# Dcp1a 5'-(N(7)-methylguanosine 5'-triphospho)-[mRNA] hydrolase in Rattus norvegicus

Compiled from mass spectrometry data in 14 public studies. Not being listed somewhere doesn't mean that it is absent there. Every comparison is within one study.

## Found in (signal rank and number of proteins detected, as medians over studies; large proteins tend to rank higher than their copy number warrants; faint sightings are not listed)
* INS-1E cells — no. 2800 of 10000 (1 study)
* Sertoli cells — no. 1900 of 4400 (1 study)
* NR8383 cells — no. 2300 of 6000 (1 study)
* RCS cells — no. 2000 of 3400 (1 study)
* heart primordium — no. 3100 of 7200 (1 study)
* INS-1 cells — no. 2700 of 5000 (1 study)
* thymus — no. 2500 of 3800 (1 study)
* left atrium — no. 3200 of 5600 (1 study)
* primitive heart tube — no. 3900 of 7100 (1 study)
* right ventricle — no. 3400 of 5300 (1 study)
* right atrium — no. 3600 of 5700 (1 study)
* left ventricle — no. 3500 of 5400 (1 study)
* cultured neuronal cells — no. 3900 of 6300 (1 study)
* hippocampus — no. 4600 of 8500 (2 studies, 4000 to 5200)
* neurointermediate lobe of pituitary — no. 4200 of 7000 (1 study)
* bone marrow mesenchymal stromal cells — no. 4700 of 7300 (1 study)

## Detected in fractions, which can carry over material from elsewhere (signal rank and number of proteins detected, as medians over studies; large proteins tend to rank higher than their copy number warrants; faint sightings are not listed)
* INS-1E cells, nucleus — no. 1700 of 9300 (1 study)
* INS-1E cells, cytoplasm — no. 2000 of 6800 (1 study)

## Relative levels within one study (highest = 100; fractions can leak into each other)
* fractions of INS-1E cells: nucleus 100, cytoplasm 60, whole 42, membranes 24

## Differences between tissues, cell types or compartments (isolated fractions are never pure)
* membrane fraction vs total lysate — Rattus norvegicus INS-1E cells — 2.1x lower (n=3)
* nucleus vs total lysate — Rattus norvegicus INS-1E cells — 2.2x higher (n=3)

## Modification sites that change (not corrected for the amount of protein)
* S335 phosphorylation (D4AE80): hyperosmotic stress vs untreated — differentiated rat L6 myotubes — 1.9x higher (n=3)
* S339 phosphorylation (D4AE80): hyperosmotic stress vs untreated — differentiated rat L6 myotubes — 1.9x higher (n=3)